**Arabidopsis thaliana Protein kinase superfamily protein (RAF28) [F4JRW3]**

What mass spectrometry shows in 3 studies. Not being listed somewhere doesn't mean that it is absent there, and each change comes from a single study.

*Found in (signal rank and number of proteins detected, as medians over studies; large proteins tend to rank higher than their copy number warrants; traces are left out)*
* whole plant — no. 4900 of 10000 (1 study)
* seed — no. 5100 of 7800 (1 study)

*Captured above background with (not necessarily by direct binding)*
* CASP1-TurboID vs cytosolic TurboID [streptavidin pull-downs from roots of Arabidopsis thaliana seedlings fed biotin]: 12-fold (n=3)